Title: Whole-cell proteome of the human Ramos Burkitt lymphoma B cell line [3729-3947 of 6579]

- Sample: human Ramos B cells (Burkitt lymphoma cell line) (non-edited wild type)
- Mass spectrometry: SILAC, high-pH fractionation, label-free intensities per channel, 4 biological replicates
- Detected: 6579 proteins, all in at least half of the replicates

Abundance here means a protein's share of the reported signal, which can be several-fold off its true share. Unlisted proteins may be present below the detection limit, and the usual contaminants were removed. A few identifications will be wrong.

rank	gene_name	amount (ppm)
3729	PIK3CD	12
3730	STRIP1	12
3731	UBP1	12
3732	CKAP2	12
3733	LAGE3	12
3734	CNTRL	12
3735	EDRF1	12
3736	MID1IP1	12
3737	ERMP1	12
3738	VIPAS39	12
3739	C8orf33	12
3740	HLA-DPB1	12
3741	ZNF148	12
3742	APOBEC3D	12
3743	FCHO1	12
3744	RNF114	12
3745	MICAL3	12
3746	ECT2	12
3747	TAF5	12
3748	NPC1	12
3749	MTERF3	12
3750	CSNK1D	12
3751	RUNX1	12
3752	ARHGAP30	12
3753	INTS10	12
3754	CDKAL1	12
3755	TIMM21	12
3756	CASP2	12
3757	MBD3	12
3758	SIGMAR1	12
3759	MAGED2	12
3760	SLC35E1	12
3761	DCAF16	12
3762	RPS6KB1	12
3763	UNC119B	12
3764	SLC25A19	12
3765	PIAS1	12
3766	STAM2	12
3767	EHBP1L1	12
3768	SRFBP1	11
3769	SLX9	11
3770	RBBP9	11
3771	EYA3	11
3772	RNASET2	11
3773	GTF3C3	11
3774	RPL22L1	11
3775	GTF3C2	11
3776	HAUS8	11
3777	MRPL51	11
3778	KLC2	11
3779	ATE1	11
3780	RUBCNL	11
3781	POLE	11
3782	BLOC1S1	11
3783	GNS	11
3784	FLYWCH2	11
3785	TAF4	11
3786	METTL15	11
3787	C2CD5	11
3788	CDK13	11
3789	KYAT1	11
3790	MAZ	11
3791	TRAPPC12	11
3792	POU2F2	11
3793	KIF23	11
3794	COA3	11
3795	VPS26B	11
3796	CTSZ	11
3797	ACYP2	11
3798	KDM2A	11
3799	SNRNP27	11
3800	STOM	11
3801	BRD8	11
3802	ZFC3H1	11
3803	GTF2H1	11
3804	ACTR5	11
3805	ACAD8	11
3806	C2CD2L	11
3807	NECAP2	11
3808	CEPT1	11
3809	RAB22A	11
3810	WDR62	11
3811	CNOT11	11
3812	ERGIC3	11
3813	BRI3BP	11
3814	SLC25A40	11
3815	TMEM11	11
3816	BCL6	11
3817	C2orf69	11
3818	ANKS1A	11
3819	NUDCD3	11
3820	EMC10	11
3821	RPP40	11
3822	TDRD3	11
3823	CHMP2B	11
3824	ZBTB8OS	11
3825	SNX15	11
3826	ZNF592	11
3827	ERI3	11
3828	EIF1B	11
3829	FHL1	11
3830	MEAF6	11
3831	RABGGTB	11
3832	YIPF4	11
3833	TMX4	11
3834	ATP11B	11
3835	RPS6KA5	11
3836	PDPK1/PDPK2P	11
3837	BORCS5	11
3838	CHMP6	11
3839	RWDD4	11
3840	YIPF3	11
3841	MACROD1	11
3842	GK/GK3	11
3843	RAB9A	11
3844	DHX57	11
3845	EXOC6	11
3846	LONP2	11
3847	VPS26C	11
3848	STRN4	11
3849	MNAT1	11
3850	SIRT5	11
3851	UCKL1	11
3852	RCCD1	11
3853	CCNB1	11
3854	LZTFL1	11
3855	ITPRIP	11
3856	ANAPC2	11
3857	CSNK1G3	11
3858	FARS2	11
3859	UBE2E1	11
3860	GCC1	11
3861	TRIM26	11
3862	INSR	11
3863	PI4KB	11
3864	RIPOR2	11
3865	SURF6	11
3866	TBPL1	11
3867	RABIF	11
3868	COQ9	11
3869	TRAPPC2B/TRAPPC2	11
3870	MECR	10
3871	HEBP2	10
3872	TBC1D2B	10
3873	DNAJC21	10
3874	APAF1	10
3875	URI1	10
3876	CARNMT1	10
3877	PHKA2	10
3878	SSBP2/SSBP3	10
3879	CD40	10
3880	TRIP4	10
3881	SETX	10
3882	LENG8	10
3883	KIAA2013	10
3884	RECQL5	10
3885	HECTD4	10
3886	SUGP1	10
3887	BECN1	10
3888	HSPA4L	10
3889	COA4	10
3890	NUDT15	10
3891	NSL1	10
3892	LIMK1	10
3893	CRACR2A	10
3894	ABCC1	10
3895	PLEKHA2	10
3896	AFTPH	10
3897	POLR1F	10
3898	ZNF451	10
3899	CLCN3	10
3900	CDK5RAP1	10
3901	GOLIM4	10
3902	CTTN	10
3903	MBD4	10
3904	MFN2	10
3905	SORD	10
3906	MED22	10
3907	MTRF1	10
3908	PEPD	10
3909	UIMC1	10
3910	MED15	10
3911	VPS13A	10
3912	RFX1	10
3913	AP1S1	10
3914	PARP14	10
3915	CALCOCO2	10
3916	KNOP1	10
3917	PCIF1	10
3918	PIK3CA	10
3919	KLHDC4	10
3920	TATDN3	10
3921	NUDT16L1	10
3922	HDHD3	10
3923	R3HDM1	10
3924	CHLSN	10
3925	SIPA1L2	10
3926	CENPC	10
3927	DDHD1	10
3928	PTK2	9.9
3929	BMP2K	9.9
3930	RAB43	9.9
3931	ADD1	9.9
3932	APPL1	9.9
3933	SYNJ2BP	9.9
3934	RGPD4	9.9
3935	HPS6	9.9
3936	GDPGP1	9.9
3937	BACH2	9.9
3938	RABEPK	9.9
3939	EVI2B	9.9
3940	OPTN	9.9
3941	APTX	9.9
3942	TMEM97	9.9
3943	CNNM3	9.9
3944	MRPL55	9.9
3945	NSUN6	9.9
3946	MGST1	9.8
3947	NUP42	9.8